## leuA (2-isopropylmalate synthase) in Methanococcus maripaludis

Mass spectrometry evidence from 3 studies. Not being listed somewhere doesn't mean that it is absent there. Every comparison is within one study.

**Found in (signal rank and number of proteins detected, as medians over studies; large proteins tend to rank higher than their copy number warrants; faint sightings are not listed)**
- cultured cells [rank 260 of 730 (3 studies, 230 to 270)]
- cultured cells (Methanococcus maripaludis with Desulfovibrio vulgaris) [rank 550 of 3000 (1 study)]

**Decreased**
- syntrophic coculture of Methanococcus maripaludis and Desulfovibrio vulgaris | HR2 coculture sample 300 vs ancestral coculture | 3.2x (n=5)
- syntrophic coculture of Methanococcus maripaludis and Desulfovibrio vulgaris | HR2 coculture sample 1000 vs ancestral coculture | 4.9x (n=5)